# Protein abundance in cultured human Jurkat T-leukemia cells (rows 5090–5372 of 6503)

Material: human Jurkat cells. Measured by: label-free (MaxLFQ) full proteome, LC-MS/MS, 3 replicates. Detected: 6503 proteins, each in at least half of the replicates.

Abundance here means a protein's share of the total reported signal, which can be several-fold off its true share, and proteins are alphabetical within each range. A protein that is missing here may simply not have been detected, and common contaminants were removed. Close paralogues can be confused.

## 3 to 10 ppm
- Alpha- and gamma-adaptin-binding protein p34 (AAGAB)
- Monoacylglycerol lipase ABHD6 (ABHD6)
- Active breakpoint cluster region-related protein (ABR)
- Aftiphilin (AFTPH)
- N(4)-(beta-N-acetylglucosaminyl)-L-asparaginase (AGA)
- Protein argonaute-1 (AGO1)
- 5-aminolevulinate synthase, non-specific, mitochondrial (ALAS1)
- S-adenosylmethionine decarboxylase proenzyme (AMD1)
- Serine/threonine-protein phosphatase 6 regulatory ankyrin repeat subunit C (ANKRD52)
- Ankyrin repeat and SAM domain-containing protein 1A (ANKS1A)
- AP-4 complex subunit mu-1 (AP4M1)
- Rho GTPase-activating protein 35 (ARHGAP35)
- Rho GTPase-activating protein 5 (ARHGAP5)
- AT-rich interactive domain-containing protein 4A (ARID4A)
- ADP-ribosylation factor-like protein 13B (ARL13B)
- ADP-ribosylation factor-like protein 15 (ARL15)
- Polyamine-transporting ATPase 13A3 (ATP13A3)
- Plasma membrane calcium-transporting ATPase 1 (ATP2B1)
- Copper-transporting ATPase 1 (ATP7A)
- Ataxin-7-like protein 3B (ATXN7L3B)
- Beta-1,3-glucosyltransferase (B3GLCT)
- BBSome complex member BBS2 (BBS2)
- Bcl-2-like protein 1 (BCL2L1)
- BMP-2-inducible protein kinase (BMP2K)
- BCL2/adenovirus E1B 19 kDa protein-interacting protein 2 (BNIP2)
- BCL2/adenovirus E1B 19 kDa protein-interacting protein 3 (BNIP3)
- BCL2/adenovirus E1B 19 kDa protein-interacting protein 3-like (BNIP3L)
- Breast cancer type 2 susceptibility protein (BRCA2)
- Breast cancer metastasis-suppressor 1 (BRMS1)
- 18S rRNA (guanine-N(7))-methyltransferase (BUD23)
- Uncharacterized protein C3orf38 (C3orf38)
- UPF0598 protein C8orf82 (C8orf82)
- Calcium/calmodulin-dependent protein kinase type 1D (CAMK1D)
- Cullin-associated NEDD8-dissociated protein 2 (CAND2)
- Caspase recruitment domain-containing protein 6 (CARD6)
- Protein CBFA2T2 (CBFA2T2)
- Coiled-coil domain-containing protein 32 (CCDC32)
- Cerebral cavernous malformations 2 protein (CCM2)
- Cyclin-C (CCNC)
- Cyclin-T2 (CCNT2)
- Cyclin-Y (CCNY)
- Lymphocyte function-associated antigen 3 (CD58)
- M-phase inducer phosphatase 3 (CDC25C)
- Anaphase-promoting complex subunit CDC26 (CDC26)
- Cell division cycle-associated protein 3 (CDCA3)
- Centromere protein L (CENPL)
- Centromere protein O (CENPO)
- Centromere protein P (CENPP)
- Centrosomal protein of 120 kDa (CEP120)
- Centrosomal protein of 72 kDa (CEP72)
- Chitinase-3-like protein 2 (CHI3L2)
- Rab proteins geranylgeranyltransferase component A 2 (CHML)
- Cyclin-dependent kinase 2-interacting protein (CINP)
- Bis(monoacylglycero)phosphate synthase CLN5 (CLN5)
- Coordinator of PRMT5 and differentiation stimulator (COPRS)
- COP9 signalosome complex subunit 7a (COPS7A)
- Ubiquinone biosynthesis monooxygenase COQ6, mitochondrial (COQ6)
- Casein kinase I isoform gamma-1 (CSNK1G1)
- Cytoplasmic tRNA 2-thiolation protein 2 (CTU2)
- Dystroglycan 1 (DAG1)
- Death-associated protein kinase 3 (DAPK3)
- DDB1- and CUL4-associated factor 10 (DCAF10)
- DDB1- and CUL4-associated factor 16 (DCAF16)
- ATP-dependent DNA helicase DDX11 (DDX11)
- DENN domain-containing protein 3 (DENND3)
- Desumoylating isopeptidase 1 (DESI1)
- Putative ATP-dependent RNA helicase DHX57 (DHX57)
- DNA replication ATP-dependent helicase/nuclease DNA2 (DNA2)
- DnaJ homolog subfamily B member 4 (DNAJB4)
- 2-(3-amino-3-carboxypropyl)histidine synthase subunit 2 (DPH2)
- Protein C-mannosyl-transferase DPY19L1 (DPY19L1)
- Protein ecdysoneless homolog (ECD)
- EH domain-binding protein 1-like protein 1 (EHBP1L1)
- Embigin (EMB)
- Mitochondrial enolase superfamily member 1 (ENOSF1)
- Bis(5'-adenosyl)-triphosphatase ENPP4 (ENPP4)
- DNA excision repair protein ERCC-1 (ERCC1)
- DNA excision repair protein ERCC-6 (ERCC6)
- Exocyst complex component 6 (EXOC6)
- Histone-lysine N-methyltransferase EZH1 (EZH1)
- Gastrotropin (FABP6)
- Serine protease FAM111B (FAM111B)
- Constitutive coactivator of peroxisome proliferator-activated receptor gamma (FAM120B)
- Protein FAM241B (FAM241B)
- FAST kinase domain-containing protein 1, mitochondrial (FASTKD1)
- F-box/LRR-repeat protein 20 (FBXL20)
- F-box only protein 28 (FBXO28)
- F-box only protein 4 (FBXO4)
- F-box/SPRY domain-containing protein 1 (FBXO45)
- F-box/WD repeat-containing protein 9 (FBXW9)
- F-BAR and double SH3 domains protein 2 (FCHSD2)
- Four and a half LIM domains protein 2 (FHL2)
- FIGNL1-interacting regulator of recombination and mitosis (FIRRM)
- Peptidyl-prolyl cis-trans isomerase FKBP7 (FKBP7)
- Forkhead box protein N2 (FOXN2/FOXN3)
- Forkhead box protein P4 (FOXP4)
- FSD1-like protein (FSD1L)
- Polypeptide N-acetylgalactosaminyltransferase 6 (GALNT6)
- Lysophospholipase D GDPD1 (GDPD1)
- FAD-linked sulfhydryl oxidase ALR (GFER)
- Glucosamine-6-phosphate deaminase 2 (GNPDA2)
- Protein GOLM2 (GOLM2)
- Glycerol-3-phosphate acyltransferase 4 (GPAT4)
- G patch domain-containing protein 11 (GPATCH11)
- GPN-loop GTPase 3 (GPN3)
- Golgi pH regulator A (GPR89A/GPR89B)
- GRB2-related adapter protein (GRAP/GRAPL)
- Gasdermin-E (GSDME)
- Eukaryotic peptide chain release factor GTP-binding subunit ERF3B (GSPT2)
- Glutathione S-transferase C-terminal domain-containing protein (GSTCD)
- Granzyme A (GZMA)
- Intracellular hyaluronan-binding protein 4 (HABP4)
- Serine/threonine-protein kinase haspin (HASPIN)
- Methyltransferase HEMK2 (HEMK2)
- Homer protein homolog 3 (HOMER3)
- (3R)-3-hydroxyacyl-CoA dehydrogenase (HSD17B8)
- Basement membrane-specific heparan sulfate proteoglycan core protein (HSPG2)
- Iron-sulfur cluster assembly factor IBA57, mitochondrial (IBA57)
- Inhibitor of Bruton tyrosine kinase (IBTK)
- Little elongation complex subunit 2 (ICE2)
- Zinc finger protein Aiolos (IKZF3)
- Inhibitor of growth protein 1 (ING1)
- Type II inositol 1,4,5-trisphosphate 5-phosphatase (INPP5B)
- Inositol polyphosphate 5-phosphatase K (INPP5K)
- KICSTOR complex protein ITFG2 (ITFG2)
- Inositol 1,4,5-trisphosphate-gated calcium channel ITPR3 (ITPR3)
- Histone acetyltransferase KAT6A (KAT6A)
- Kelch repeat and BTB domain-containing protein 7 (KBTBD7)
- Kinesin-like protein KIF21B (KIF21B)
- Kinesin-like protein KIF26A (KIF26A)
- Kynurenine--oxoglutarate transaminase 1 (KYAT1)
- La-related protein 1B (LARP1B)
- Galectin-related protein (LGALSL)
- LIM domain kinase 2 (LIMK2)
- Protein lin-9 homolog (LIN9)
- Volume-regulated anion channel subunit LRRC8C (LRRC8C)
- Mitotic spindle assembly checkpoint protein MAD2B (MAD2L2)
- Transcription factor MafK (MAFK)
- Melanoma-associated antigen 4 (MAGEA4)
- Mitochondrial assembly of ribosomal large subunit protein 1 (MALSU1)
- Histidine protein methyltransferase 1 homolog (METTL18)
- MICOS complex subunit MIC13 (MICOS13)
- Mesoderm induction early response protein 3 (MIER3)
- Mis18-binding protein 1 (MIS18BP1)
- Cobalamin trafficking protein CblD (MMADHC)
- Methionine-R-sulfoxide reductase B2, mitochondrial (MSRB2)
- Transcription termination factor 4, mitochondrial (MTERF4)
- Myeloid-associated differentiation marker (MYADM)
- Deubiquitinase MYSM1 (MYSM1)
- Cytoplasmic protein NCK2 (NCK2)
- NADPH-dependent diflavin oxidoreductase 1 (NDOR1)
- Arginine-hydroxylase NDUFAF5, mitochondrial (NDUFAF5)
- Uncharacterized protein NKAPD1 (NKAPD1)
- Nucleolar protein 12 (NOL12)
- NPC intracellular cholesterol transporter 1 (NPC1)
- Protein N-terminal asparagine amidohydrolase (NTAN1)
- Protein numb homolog (NUMB)
- Inositol polyphosphate 5-phosphatase OCRL (OCRL)
- Protein odr-4 homolog (ODR4)
- Metalloendopeptidase OMA1, mitochondrial (OMA1)
- ORM1-like protein 3 (ORMDL3)
- Oxysterol-binding protein-related protein 1 (OSBPL1A)
- Oxysterol-binding protein-related protein 2 (OSBPL2)
- Osteopetrosis-associated transmembrane protein 1 (OSTM1)
- Oxidoreductase NAD-binding domain-containing protein 1 (OXNAD1)
- Protein kinase C and casein kinase substrate in neurons protein 3 (PACSIN3)
- Phosphoprotein associated with glycosphingolipid-enriched microdomains 1 (PAG1)
- PAN2-PAN3 deadenylation complex catalytic subunit PAN2 (PAN2)
- Pantothenate kinase 2, mitochondrial (PANK2)
- Presenilin-associated rhomboid-like protein, mitochondrial (PARL)
- Pre-B-cell leukemia transcription factor 2 (PBX2)
- Choline-phosphate cytidylyltransferase A (PCYT1A)
- [Pyruvate dehydrogenase [acetyl-transferring]]-phosphatase 2, mitochondrial (PDP2)
- CDP-diacylglycerol--glycerol-3-phosphate 3-phosphatidyltransferase, mitochondrial (PGS1)
- Polyhomeotic-like protein 1 (PHC1)
- Phosphorylase b kinase gamma catalytic chain, liver/testis isoform (PHKG2)
- Peptidase inhibitor 16 (PI16)
- Serine/threonine-protein kinase N2 (PKN2)
- Inactive phospholipase C-like protein 2 (PLCL2)
- Plexin-A1 (PLXNA1)
- POC1 centriolar protein homolog B (POC1B)
- Protein O-glucosyltransferase 2 (POGLUT2)
- DNA-directed DNA/RNA polymerase mu (POLM)
- Periplakin (PPL)
- Serine/threonine-protein phosphatase 2A 55 kDa regulatory subunit B delta isoform (PPP2R2D)
- PR domain zinc finger protein 10 (PRDM10)
- Protein kinase C eta type (PRKCH)
- Pre-mRNA-splicing factor 18 (PRPF18)
- Glutaminyl-peptide cyclotransferase-like protein (QPCTL)
- R3H and coiled-coil domain-containing protein 1 (R3HCC1)
- Ras-related protein Rab-23 (RAB23)
- Ras-related protein Rab-7L1 (RAB29)
- Rap1 GTPase-activating protein 1 (RAP1GAP)
- Ras GTPase-activating protein 3 (RASA3)
- Ribonucleoprotein PTB-binding 2 (RAVER2)
- RNA-binding protein 4B (RBM4B)
- RCC1-like G exchanging factor-like protein (RCC1L)
- RCC1 domain-containing protein 1 (RCCD1)
- Receptor expression-enhancing protein 4 (REEP4)
- DNA-binding protein REPIN1 (REPIN1)
- Reticulophagy regulator 3 (RETREG3)
- Regulatory factor X-associated protein (RFXAP)
- Rho-related GTP-binding protein RhoF (RHOF)
- Ribosomal protein S6 kinase beta-2 (RPS6KB2)
- Mitochondrial mRNA pseudouridine synthase RPUSD3 (RPUSD3)
- Ribonucleoside-diphosphate reductase subunit M2 B (RRM2B)
- Retinoic acid receptor RXR-beta (RXRB)
- SAC3 domain-containing protein 1 (SAC3D1)
- Stromal cell-derived factor 2 (SDF2)
- Vesicle-trafficking protein SEC22a (SEC22A)
- Thioredoxin reductase-like selenoprotein T (SELENOT)
- Neuronal-specific septin-3 (SEPTIN3)
- Secretion-regulating guanine nucleotide exchange factor (SERGEF)
- Serine incorporator 1 (SERINC1)
- Sideroflexin-4 (SFXN4)
- Sphingosine-1-phosphate phosphatase 1 (SGPP1)
- Sialate O-acetylesterase (SIAE)
- Mitochondrial ornithine transporter 1 (SLC25A15)
- Proton-coupled zinc antiporter SLC30A5 (SLC30A5)
- Zinc transporter 6 (SLC30A6)
- Mothers against decapentaplegic homolog 5 (SMAD5)
- Nonsense-mediated mRNA decay factor SMG9 (SMG9)
- Sorting nexin-4 (SNX4)
- SPRY domain-containing protein 7 (SPRYD7)
- Serum response factor (SRF)
- SS18-like protein 2 (SS18L2)
- Serine/threonine-protein kinase 11-interacting protein (STK11IP)
- Serine/threonine-protein kinase 33 (STK33)
- Syntaxin-3 (STX3)
- Histone-lysine N-methyltransferase SUV39H1 (SUV39H1)
- Synaptojanin-2-binding protein (SYNJ2BP)
- TAF6-like RNA polymerase II p300/CBP-associated factor-associated factor 65 kDa subunit 6L (TAF6L)
- Transport and Golgi organization protein 6 homolog (TANGO6)
- Deoxyribonuclease TATDN3 (TATDN3)
- TBC1 domain family member 10B (TBC1D10B)
- TBC1 domain family member 22B (TBC1D22B)
- TBC1 domain family member 24 (TBC1D24)
- TBC1 domain family member 7 (TBC1D7)
- TATA-box-binding protein (TBP)
- Trichoplein keratin filament-binding protein (TCHP)
- Dimethyladenosine transferase 2, mitochondrial (TFB2M)
- Alpha-globin transcription factor CP2 (TFCP2)
- tRNA (32-2'-O)-methyltransferase regulator THADA (THADA)
- Thiamine-triphosphatase (THTPA)
- Mitochondrial import inner membrane translocase subunit Tim22 (TIMM22)
- TERF1-interacting nuclear factor 2 (TINF2)
- Delta(14)-sterol reductase TM7SF2 (TM7SF2)
- DGAT1/2-independent enzyme synthesizing storage lipids (TMEM68)
- Transmembrane protein 9B (TMEM9B)
- Poly [ADP-ribose] polymerase tankyrase-1 (TNKS)
- tRNA (cytosine(38)-C(5))-methyltransferase (TRDMT1)
- Tripartite motif-containing protein 5 (TRIM5)
- Triple functional domain protein (TRIO)
- tRNA dimethylallyltransferase (TRIT1)
- tRNA:m(4)X modification enzyme TRM13 homolog (TRMT13)
- tRNA (adenine(58)-N(1))-methyltransferase, mitochondrial (TRMT61B)
- Tubulin epsilon chain (TUBE1)
- Gamma-tubulin complex component 5 (TUBGCP5)
- Speckle targeted PIP5K1A-regulated poly(A) polymerase (TUT1)
- Peroxisomal leader peptide-processing protease (TYSND1)
- Vesicle-associated membrane protein 4 (VAMP4)
- Vacuolar ATPase assembly protein VMA22 (VMA22)
- Intermembrane lipid transfer protein VPS13D (VPS13D)
- WD repeat-containing protein 37 (WDR37)
- WD repeat domain-containing protein 83 (WDR83)
- WD repeat, SAM and U-box domain-containing protein 1 (WDSUB1)
- Wee1-like protein kinase (WEE1)
- WAS/WASL-interacting protein family member 1 (WIPF1)
- DNA repair protein complementing XP-A cells (XPA)
- Exportin-6 (XPO6)
- Zinc finger and BTB domain-containing protein 17 (ZBTB17)
- Zinc finger and BTB domain-containing protein 7A (ZBTB7A)
- Zinc finger CCHC domain-containing protein 9 (ZCCHC9)
- AN1-type zinc finger protein 1 (ZFAND1)
- AN1-type zinc finger protein 2B (ZFAND2B)
- Zinc finger FYVE domain-containing protein 16 (ZFYVE16)
- Zinc finger protein with KRAB and SCAN domains 1 (ZKSCAN1)
- Zinc finger protein 106 (ZNF106)
- Zinc finger protein 384 (ZNF384)
- Zinc finger protein 518B (ZNF518B)
- Zinc finger protein 592 (ZNF592)
- Zinc finger protein 668 (ZNF668)
- Box C/D snoRNA protein 1 (ZNHIT6)